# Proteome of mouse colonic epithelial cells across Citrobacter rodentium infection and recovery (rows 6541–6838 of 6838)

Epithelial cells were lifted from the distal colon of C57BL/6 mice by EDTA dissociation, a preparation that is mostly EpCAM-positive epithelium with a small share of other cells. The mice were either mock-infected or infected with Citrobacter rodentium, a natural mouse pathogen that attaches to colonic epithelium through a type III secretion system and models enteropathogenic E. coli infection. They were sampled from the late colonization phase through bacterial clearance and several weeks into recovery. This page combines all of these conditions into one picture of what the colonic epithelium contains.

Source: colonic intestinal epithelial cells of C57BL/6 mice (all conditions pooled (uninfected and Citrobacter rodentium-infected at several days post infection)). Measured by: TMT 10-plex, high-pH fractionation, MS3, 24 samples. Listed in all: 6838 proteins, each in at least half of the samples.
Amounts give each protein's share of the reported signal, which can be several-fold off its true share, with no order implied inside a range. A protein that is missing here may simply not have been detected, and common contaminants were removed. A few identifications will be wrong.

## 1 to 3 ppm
- Ace
- Actr6
- Adat3
- Adgra3
- Adissp
- Agt
- Agtrap
- Aktip
- Alox5
- Antkmt
- Ap5s1
- Ap5z1
- Apobec2
- Apod
- Arhgap11a
- Arl14
- Asah2
- Atf1
- Atg2b
- Atg4a
- Atl1
- Atp11a
- Atp13a3
- Atp2b2
- Atxn7
- Auts2
- B3gat3
- Bcl9l
- Bicd2
- Blzf1
- Bmp3
- Btbd1
- Bud23
- C1s1
- C4b
- C9
- Ca8
- Camk2g
- Casp4
- Ccdc32
- Ccdc88b
- Ccna2
- Cd5
- Cebpg
- Cenpa
- Cep135
- Cftr
- Chfr
- Clps
- Cntrl
- Col5a1
- Crbn
- Crim1
- Crtc3
- Cyp2d9
- Cyp2f2
- Cyp2j6
- Dab2
- Dbn1
- Dcp1b
- Ddx49
- Degs1
- Dhx33
- Dis3l
- Dyrk2
- E4f1
- Ehbp1
- Elane
- Elf2
- Enpp3
- Entr1
- Epsti1
- Ercc4
- Etv3
- Fam117b
- Fam120c
- Fbp1
- Fbxl4
- Fbxo3
- Fbxo30
- Fbxo45
- Fem1b
- Fer1l4
- Ferry3
- Fundc1
- Fyb2
- Gab1
- Gbp5
- Gdap2
- Ghrl
- Ginm1
- Glyctk
- Gnai1
- Gon4l
- Gpbp1
- Gpbp1l1
- Gpsm2
- Gskip
- Gtf2a1
- H2ac21
- Herc6
- Hk3
- Hps1
- Hspbap1
- Il4r
- Immp1l
- Ino80c
- Ino80d
- Irak2
- Irf8
- Itih3
- Iyd
- Kat2b
- Kcnk1
- Kdm4a
- Kif20a
- Kif22
- Kifbp
- Lims2
- Lpxn
- Lrrc20
- Lrsam1
- Ly6c1
- Lztr1
- Map1lc3b
- Map7d1
- Matn2
- Mbl2
- Mcemp1
- Mocs2
- Mospd3
- Msl1
- Mterf3
- Mthfd2l
- Mtmr11
- Mug1
- Myo5a
- Mzt2
- N4bp1
- N4bp3
- Nde1
- Nfib
- Nid2
- Noxo1
- Nrde2
- Nrp2
- Nufip1
- Ocrl
- Ormdl1
- P01797 – Ig heavy chain V-III region U61
- P03977 – Ig kappa chain V-III region 50S10.1
- P03987 – Ig gamma-3 chain C region
- Padi4
- Parp10
- Pbld1
- Pclaf
- Pcmtd2
- Pcsk1
- Pdcd2l
- Per2
- Pgghg
- Pias2
- Piezo1
- Pir
- Pja1
- Plch2
- Plekhh1
- Pold4
- Polg2
- Polr1f
- Ppic
- Ppm1f
- Ppp1r14a
- Ppp1r14b
- Ppp3cb
- Prmt9
- Ptprd
- Q8C5K5 – Uncharacterized protein CXorf38 homolog
- Qki
- Rab23
- Rad17
- Rassf3
- Rbfa
- Recql
- Resf1
- Rfxap
- Rgs10
- Rilp
- Rnf10
- Rnf146
- Ror2
- Rpp25l
- Rwdd4
- Saa2
- Samd1
- Scrn3
- Sema6a
- Serinc2
- Sirt4
- Slc16a10
- Slc1a3
- Slc25a17
- Slc25a28
- Slc25a34
- Slc26a6
- Slc38a7
- Slc6a19
- Slc7a5
- Smarcal1
- Smyd3
- Snta1
- Snx21
- Sp2
- Spire2
- Srpk2
- Steap1
- Steap4
- Stk11ip
- Synj2
- Synm
- Szt2
- Tasor2
- Tcn2
- Tent2
- Tgfb1i1
- Thap11
- Them6
- Tigar
- Tmem175
- Tmem248
- Tmem50b
- Tnfrsf10b
- Tnfrsf1a
- Traf6
- Trim3
- Trim40
- Tspyl1
- Ttyh3
- Twsg1
- Txnrd3
- Ube2s
- Ube2v2
- Ugcg
- Unc119
- Unc13b
- Utp23
- Utp25
- Uvrag
- Vcan
- Wdr7
- Xpnpep2
- Yaf2
- Ydjc
- Zbtb1
- Zfp36
- Znf276
- Znf414
- Znf668
- Znf672
- Znf768
- Znf771
- Zng1

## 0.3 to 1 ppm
- Atoh1
- Ckap2l
- Crocc
- Dlg5
- Dnajc28
- Epx
- Foxd2
- Foxj2
- Fsaf1
- Grap2
- Hdac5
- Itgb7
- Lipg
- Lrrc45
- Mindy2
- Net1
- Nr1d1
- Phf12
- Pip4k2a
- Pmf1
- Pomgnt1
- Prr12
- Rab44
- Retnlg
- Rnf169
- Scnm1
- Suv39h1
- Tac1
- Tjap1
- Tk2
- Tm6sf2
- Tnrc6a
- Wrap73
- Znf280d
- Znf451

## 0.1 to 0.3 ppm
- Znf608